== Homo sapiens MAGT1 Dolichyl-diphosphooligosaccharide--protein glycosyltransferase subunit MAGT1 (entries 1 to 263 of 789) ==

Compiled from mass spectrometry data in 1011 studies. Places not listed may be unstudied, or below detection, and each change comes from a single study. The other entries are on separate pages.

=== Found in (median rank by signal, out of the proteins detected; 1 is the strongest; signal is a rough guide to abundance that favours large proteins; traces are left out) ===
- brain organoids (Homo sapiens with Oropouche virus)	rank 480 of 5200 (1 study)
- articular chondrocytes	rank 620 of 7200 (1 study)
- cultured cancer cells	rank 700 of 8300 (1 study)
- hepatic stellate cells	rank 680 of 6400 (1 study)
- CD4+ CAR-T cells	rank 610 of 5100 (1 study)
- pelvis bone marrow	rank 700 of 5500 (1 study)
- NUGC-4 cells	rank 460 of 2300 (1 study)
- RMG-1 cells	rank 490 of 2500 (1 study)
- cultured adipocytes	rank 780 of 6000 (1 study)
- occipital artery	rank 660 of 4200 (1 study)
- temporal artery	rank 680 of 4200 (1 study)
- colon goblet cells	rank 860 of 6800 (1 study)
- KM12C cells	rank 870 of 6800 (1 study)
- limbal epithelial stem cells	rank 690 of 4100 (1 study)
- BLM cells	rank 1000 of 7700 (1 study)
- Calu-3 cells	rank 990 of 7400 (2 studies, 900 to 1100)
- bronchoalveolar lavage fluid	rank 780 of 4600 (1 study)
- skull	rank 760 of 4200 (2 studies, 540 to 980)
- IMR-90 cells	rank 1000 of 7500 (1 study)
- vertebra bone marrow	rank 880 of 5400 (1 study)
- transplanted colon organoids	rank 830 of 4700 (1 study)
- AML cells	rank 940 of 6000 (3 studies, 930 to 2900)
- pancreatic islets	rank 930 of 5800 (2 studies, 900 to 960)
- pelvis	rank 900 of 5400 (1 study)
- macrophages	rank 740 of 3600 (2 studies, 350 to 1100)
- KM12SM cells	rank 1000 of 6700 (1 study)
- liver spheroids	rank 760 of 3700 (2 studies, 710 to 810)
- thoracic aorta	rank 1000 of 6800 (1 study)
- OE33 cells	rank 940 of 5500 (1 study)
- liver sinusoidal endothelial cells	rank 1100 of 6800 (1 study)
- induced hepatocytes	rank 980 of 5900 (1 study)
- jejunal enteroids	rank 1100 of 6700 (1 study)
- honeycomb cyst airway	rank 780 of 3500 (1 study)
- hESC-derived organoids	rank 1100 of 7200 (1 study)
- MKN45 cells	rank 660 of 2400 (1 study)
- anterior lens capsule	rank 990 of 5500 (1 study)
- endometrial organoids	rank 440 of 1100 (1 study)
- renal proximal tubular epithelial cells	rank 1100 of 6400 (1 study)
- renal proximal tubular epithelial cells (Homo sapiens with BK polyomavirus)	rank 1100 of 6400 (1 study)
- mature scar	rank 510 of 1400 (1 study)
- blood outgrowth endothelial cells	rank 1300 of 8300 (1 study)
- thyroid	rank 610 of 1900 (1 study)
- breast tumor	rank 960 of 4700 (4 studies, 720 to 1100)
- intervertebral disc (Homo sapiens with Mycobacterium tuberculosis)	rank 520 of 1400 (1 study)
- exocrine pancreas	rank 1100 of 5800 (2 studies, 700 to 1500)
- colorectal cancer organoids	rank 1100 of 6300 (2 studies, 860 to 1400)
- T-ALL cells	rank 990 of 4800 (2 studies, 610 to 1400)
- BT-549 cells	rank 1200 of 7000 (3 studies, 1100 to 2200)
- astrocytes (Homo sapiens with Human immunodeficiency virus 1 with Severe acute respiratory syndrome coronavirus 2)	rank 1100 of 5600 (1 study)
- placental villi (Homo sapiens with Zika virus)	rank 830 of 3200 (1 study)
- astrocytes (Homo sapiens with Severe acute respiratory syndrome coronavirus 2)	rank 1100 of 5600 (1 study)
- OMM2.3 cells	rank 850 of 3300 (1 study)
- K029A cells	rank 1200 of 6600 (1 study)
- olfactory mucosa	rank 860 of 3300 (1 study)
- RD cells	rank 1300 of 7700 (2 studies, 1100 to 1500)
- differentiated neural progenitor cells	rank 1200 of 5900 (1 study)
- intestine	rank 780 of 2600 (1 study)
- intermediate monocytes	rank 980 of 4100 (1 study)
- SW1463 cells	rank 1400 of 8600 (1 study)
- epithelium overlying fibroblastic foci	rank 780 of 2500 (1 study)
- BT-474 cells	rank 1400 of 7700 (2 studies, 1300 to 1400)
- N/TERT-1 keratinocytes	rank 1300 of 6900 (1 study)
- KM12 cells	rank 1200 of 5500 (2 studies, 730 to 1600)
- skin tumor	rank 1300 of 6500 (1 study)
- patient-derived tumoroids	rank 1300 of 6600 (1 study)
- intestinal organoid monolayers (Homo sapiens with microbial community)	rank 1200 of 6300 (1 study)
- lung alveoli	rank 650 of 1700 (1 study)
- kidney tubules	rank 1100 of 5000 (1 study)
- SNU-387 cells	rank 1300 of 6300 (2 studies, 1100 to 1400)
- SEM cells	rank 1500 of 8100 (1 study)
- monocytes	rank 860 of 2800 (3 studies, 830 to 2000)
- CHME3 cells	rank 990 of 3800 (1 study)
- bone marrow plasma cells	rank 1100 of 4900 (2 studies, 340 to 1900)
- meninges	rank 900 of 3100 (1 study)
- cardiac endothelial cells	rank 1500 of 8400 (1 study)
- myotubes	rank 990 of 3700 (2 studies, 960 to 1000)
- prostate cancer cells	rank 1500 of 8400 (2 studies)
- gastric cancer cell lines	rank 1400 of 7500 (1 study)
- BEAS-2B cells	rank 1200 of 5100 (2 studies, 1100 to 1200)
- proximal tubular epithelial cells	rank 1300 of 6400 (1 study)
- HSMM-C3 cells	rank 1100 of 4100 (1 study)
- SW620 cells	rank 1400 of 6800 (3 studies, 1000 to 2000)
- SW480 cells	rank 1400 of 6900 (7 studies, 490 to 3000)
- iPSC-derived astrocytes (Homo sapiens with JC polyomavirus)	rank 1500 of 7600 (1 study)
- breast cell lines	rank 810 of 2300 (1 study)
- SK-MEL-147 cells	rank 1500 of 8000 (1 study)
- valve interstitial cells	rank 1500 of 7600 (1 study)
- LPS141 cells	rank 1400 of 6600 (1 study)
- metastatic pancreatic ductal adenocarcinoma tumor	rank 1400 of 7000 (1 study)
- bile duct	rank 1200 of 4600 (1 study)
- H441 cells	rank 1500 of 7600 (3 studies, 1500 to 2700)
- liver endothelial cells	rank 1600 of 8400 (1 study)
- pericytes	rank 1400 of 6500 (1 study)
- Calu-3 cells (Homo sapiens with Severe acute respiratory syndrome coronavirus 2)	rank 1500 of 7400 (4 studies, 890 to 1600)
- monocytes (Homo sapiens with Zika virus)	rank 920 of 2800 (1 study)
- Merkel cell carcinoma xenograft tumor (Homo sapiens with Mus musculus)	rank 1800 of 11000 (1 study)
- skin dermal-epidermal junction	rank 530 of 920 (1 study)
- placental villi	rank 990 of 3200 (1 study)
- HFE145 cells	rank 850 of 2400 (1 study)
- AC16 cells	rank 1400 of 6500 (2 studies, 1300 to 1500)
- lung endothelial cells	rank 1600 of 8500 (1 study)
- thyroid gland	rank 1100 of 4100 (2 studies, 820 to 1500)
- RH36 cells	rank 1200 of 4300 (1 study)
- PEO1 cells	rank 1400 of 6300 (1 study)
- iPSC-derived astrocytes	rank 1500 of 6800 (4 studies, 880 to 2900)
- 3D bone model	rank 1000 of 3300 (1 study)
- WM239A cells	rank 1500 of 7200 (1 study)
- QBI-293 cells	rank 1500 of 7000 (1 study)
- monocyte-derived macrophages	rank 1300 of 5000 (8 studies, middle half 1000 to 1500)
- NCI-H1975 cells	rank 1300 of 5500 (2 studies, 1000 to 1700)
- primary hepatocytes	rank 1300 of 5400 (2 studies, 1000 to 1700)
- vertebra	rank 1400 of 5700 (1 study)
- small airway	rank 930 of 2600 (1 study)
- astrocytes	rank 1200 of 4000 (3 studies, 950 to 1400)
- kidney organoids	rank 1200 of 4200 (1 study)
- distal colon	rank 730 of 1600 (1 study)
- aortic endothelial cells	rank 1500 of 6100 (2 studies, 1300 to 1600)
- DAOY cells	rank 1600 of 7000 (1 study)
- skull bone marrow	rank 1200 of 4300 (1 study)
- synovial fibroblasts	rank 1400 of 6000 (1 study)
- Jurkat cells	rank 1500 of 6500 (15 studies, middle half 1300 to 2200)
- CD8+ T cell clones	rank 1000 of 2800 (1 study)
- retinal pigment epithelium	rank 1600 of 7100 (1 study)
- lung adenocarcinoma cells	rank 1600 of 7100 (2 studies, 1500 to 1700)
- kidney endothelial cells	rank 1700 of 8500 (1 study)
- hepatocytes	rank 1100 of 3500 (7 studies, 740 to 1900)
- bone marrow	rank 1200 of 3800 (2 studies, 1000 to 1300)
- Mast97 cells	rank 1800 of 8700 (1 study)
- A431 cells	rank 1500 of 6200 (4 studies, 1200 to 1900)
- HUVEC	rank 1500 of 6500 (5 studies, 1400 to 1800)
- trophectoderm-like cells	rank 1800 of 8600 (1 study)
- interventricular septum	rank 1400 of 5400 (1 study)
- brain endothelial cells	rank 1800 of 8500 (1 study)
- Huh7 cells	rank 1600 of 7300 (10 studies, middle half 1200 to 2100)
- glioblastoma stem cells	rank 1100 of 2900 (2 studies, 880 to 1200)
- endothelial colony forming cells	rank 1800 of 8300 (1 study)
- A2780 cells	rank 1700 of 7300 (3 studies, 1400 to 5000)
- SK-MEL-28 cells	rank 1600 of 7000 (2 studies, 1000 to 2300)
- HepG2 cells	rank 1500 of 6000 (20 studies, middle half 1200 to 1800)
- MV4-11 cells	rank 1600 of 6300 (6 studies, 990 to 2500)
- prostate tumor orthograft (Homo sapiens with Mus musculus)	rank 1100 of 3000 (1 study)
- jejunal mucosa	rank 1600 of 6400 (1 study)
- Ishikawa cells	rank 1400 of 5400 (2 studies, 1200 to 1700)
- CD4+ T cells	rank 1700 of 7700 (2 studies, 800 to 2700)
- jejunal enterocytes	rank 1600 of 6200 (1 study)
- GSC456 glioblastoma stem cells	rank 1700 of 7000 (1 study)
- pleura	rank 1500 of 5500 (1 study)
- podocytes	rank 1000 of 2700 (2 studies, 920 to 1100)
- T cells	rank 1300 of 4000 (7 studies, 720 to 2200)
- iPSC-derived endothelial cells	rank 1600 of 6700 (1 study)
- liver metastasis	rank 1700 of 7000 (1 study)
- glioma stem cells	rank 1700 of 7000 (3 studies, 1300 to 4100)
- ovarian tumor	rank 1700 of 7300 (3 studies, 1500 to 2000)
- Huh7 cells (Homo sapiens with MERS coronavirus)	rank 1700 of 6900 (1 study)
- LS1034 cells	rank 1800 of 7900 (1 study)
- maternal-fetal contact region	rank 700 of 1200 (1 study)
- skin organoid epidermis	rank 1700 of 7100 (1 study)
- H1299 cells	rank 1800 of 7500 (2 studies, 1600 to 1900)
- dermal fibroblasts	rank 1500 of 5700 (9 studies, middle half 1200 to 2700)
- AGS cells	rank 1500 of 5300 (3 studies, 1100 to 1700)
- CuFi-5 cells	rank 1200 of 3700 (1 study)
- mature monocyte-derived dendritic cells (Homo sapiens with human herpesvirus 2)	rank 1300 of 3800 (1 study)
- cardiac fibroblasts	rank 1300 of 3900 (1 study)
- peripheral blood AML blasts	rank 1500 of 5500 (1 study)
- microglia	rank 1800 of 7200 (1 study)
- CD8+ CAR-T cells	rank 1700 of 6400 (1 study)
- proximal colon	rank 820 of 1600 (1 study)
- THP-1 cells	rank 1500 of 5000 (14 studies, middle half 1200 to 2300)
- HCT-15 cells	rank 1600 of 5400 (1 study)
- iPSC-derived dopaminergic neurons	rank 2000 of 8800 (1 study)
- ascending colon	rank 1000 of 2300 (1 study)
- pancreas	rank 1300 of 3600 (6 studies, 860 to 1600)
- OVCAR-3 cells	rank 2000 of 8700 (2 studies, 1700 to 2300)
- OE19 cells	rank 1200 of 3200 (1 study)
- NIH:OVCAR-3 cells	rank 1500 of 4900 (1 study)
- bone marrow mesenchymal stromal cells	rank 1500 of 4800 (2 studies, 930 to 2100)
- SET-2 cells	rank 1700 of 5900 (1 study)
- skin	rank 1500 of 4700 (5 studies, 1200 to 2900)
- neuroepithelial stem cells	rank 1200 of 3200 (1 study)
- 1411H cells	rank 990 of 2100 (1 study)
- blood platelets	rank 1100 of 2600 (4 studies, 840 to 2100)
- pericytes (Homo sapiens with Human immunodeficiency virus 1 with Severe acute respiratory syndrome coronavirus 2)	rank 1800 of 6500 (1 study)
- liver	rank 1500 of 4700 (17 studies, middle half 1200 to 2000)
- HFF-1 cells	rank 1600 of 5400 (3 studies, 1500 to 1800)
- monocyte-derived mature dendritic cells (Homo sapiens with Human alphaherpesvirus 2)	rank 1400 of 3900 (1 study)
- embryo	rank 760 of 1200 (1 study)
- cytotrophoblast progenitor cells	rank 1200 of 2900 (1 study)
- 22Rv1 cells	rank 1600 of 5200 (5 studies, 1200 to 3000)
- epidermal keratinocytes	rank 1300 of 3400 (2 studies, 1200 to 1300)
- colon organoids	rank 1600 of 5400 (2 studies, 950 to 2300)
- head and neck squamous cell carcinoma tumor	rank 2100 of 9200 (1 study)
- platelets	rank 1300 of 3500 (5 studies, 1000 to 1700)
- enteroids	rank 1800 of 6300 (1 study)
- A549 cells (Homo sapiens with Influenza A virus)	rank 1900 of 7100 (4 studies, 1400 to 2700)
- KCNR cells	rank 2100 of 8700 (1 study)
- craniopharyngioma	rank 1300 of 3600 (1 study)
- esophagus	rank 1500 of 4600 (4 studies, 840 to 2600)
- pericytes (Homo sapiens with Severe acute respiratory syndrome coronavirus 2)	rank 1800 of 6500 (1 study)
- Huh7 cells (Homo sapiens with SARS coronavirus)	rank 1800 of 6500 (1 study)
- lung	rank 1700 of 5800 (5 studies, 1300 to 2600)
- mature monocyte-derived dendritic cells	rank 1400 of 3800 (1 study)
- mature monocyte-derived dendritic cells (Homo sapiens with human herpesvirus 1)	rank 1400 of 3800 (1 study)
- BPH1 cells	rank 890 of 1600 (1 study)
- fibroblasts	rank 1800 of 6800 (5 studies, 830 to 4600)
- iPSC-derived cardiac cells	rank 1900 of 6800 (1 study)
- HSC-6 cells	rank 1300 of 3200 (1 study)
- monocyte-derived mature dendritic cells (Homo sapiens with Human alphaherpesvirus 1)	rank 1400 of 3900 (1 study)
- leukemic stem/progenitor cells	rank 2000 of 7800 (1 study)
- HL-60 cells	rank 1700 of 5700 (3 studies, 1500 to 2400)
- HT-29 cells	rank 2000 of 7500 (5 studies, 460 to 3000)
- SU.86.86 cells	rank 2000 of 7900 (1 study)
- DKFZ-BT66 cells	rank 1700 of 5700 (1 study)
- T2 cells	rank 1600 of 4700 (1 study)
- neutrophils	rank 1300 of 3100 (4 studies, 320 to 1900)
- prostate cancer organoids	rank 1900 of 7100 (1 study)
- PC-3 cells	rank 1800 of 6400 (9 studies, middle half 1400 to 2300)
- monocyte-derived mature dendritic cells	rank 1400 of 3900 (1 study)
- SaOS-2 cells	rank 1900 of 7000 (1 study)
- coronary artery endothelial cells	rank 1600 of 4800 (1 study)
- LS174T cells	rank 1800 of 6000 (1 study)
- adipocytes	rank 1400 of 3700 (2 studies, 1200 to 1600)
- midbrain organoids	rank 1800 of 6300 (1 study)
- NCI-H2030 cells	rank 1800 of 6200 (1 study)
- KURAMOCHI cells	rank 1700 of 5100 (1 study)
- KG-1a cells	rank 1800 of 6000 (1 study)
- cardiac microtissue	rank 1300 of 3300 (1 study)
- MOLM-13 cells	rank 2000 of 7600 (2 studies, 1800 to 2300)
- mobilized peripheral blood CD34+ cells	rank 2100 of 8300 (1 study)
- ovarian carcinoma	rank 1600 of 4400 (1 study)
- sonicate fluid	rank 1200 of 2700 (1 study)
- fibroblastic foci	rank 1100 of 2000 (2 studies, 710 to 1400)
- Hs 578T cells	rank 1800 of 5800 (1 study)
- bone marrow mesenchymal stem cells	rank 1800 of 5500 (2 studies, 990 to 2500)
- urothelial tumoroids	rank 1500 of 3800 (1 study)
- brain microvascular endothelial cells	rank 1700 of 4900 (5 studies, 1600 to 2800)
- neural progenitor cells	rank 2100 of 7500 (2 studies, 1900 to 2200)
- colon	rank 1600 of 4400 (5 studies, 190 to 2100)
- induced pluripotent stem cells	rank 2100 of 7700 (15 studies, middle half 1600 to 2500)
- dermal microvascular endothelial cells	rank 1900 of 6700 (2 studies, 1800 to 2100)
- UPMM3 cells	rank 1400 of 3200 (1 study)
- RPMI-8226 cells	rank 1900 of 6200 (2 studies, 1700 to 2000)
- EA.hy926 cells	rank 2100 of 7900 (2 studies, 1500 to 2700)
- SNU-C5 cells (Homo sapiens with Escherichia coli)	rank 2300 of 9100 (1 study)
- HEK293 Flp-In cells	rank 2200 of 8400 (1 study)
- exocrine pancreas parenchyma	rank 1200 of 2500 (1 study)
- HAP1 cells	rank 2000 of 7100 (9 studies, middle half 1900 to 2400)
- Kasumi-1 cells	rank 1700 of 5200 (2 studies, 1600 to 1800)
- tumor pericytes	rank 1800 of 5600 (1 study)
- 293T cells (Homo sapiens with Severe acute respiratory syndrome coronavirus 2)	rank 2100 of 7600 (1 study)
- adrenal gland	rank 2000 of 6900 (2 studies, 1900 to 2100)
- A1847 cells	rank 1600 of 4400 (1 study)
- 293T cells	rank 2100 of 7600 (1 study)
- ME-1 cells	rank 1800 of 5800 (1 study)
- coronary artery smooth muscle cells	rank 1500 of 3800 (1 study)
- placenta barrier model	rank 2000 of 7000 (1 study)
- CaOV3 cells	rank 1700 of 5000 (1 study)
- IGROV1 cells	rank 1800 of 5200 (1 study)
- cholangiocytes	rank 2100 of 7500 (1 study)
- SK-MEL-239 cells	rank 1700 of 4700 (1 study)
- MKL-1 cells (Homo sapiens with Merkel cell polyomavirus)	rank 1500 of 3900 (1 study)
- HD-MB03 cells	rank 1600 of 4300 (2 studies, 920 to 2300)
- skin fibroblasts	rank 1600 of 4400 (7 studies, 840 to 2800)
- DLD-1 cells	rank 1700 of 4600 (7 studies, 1100 to 2100)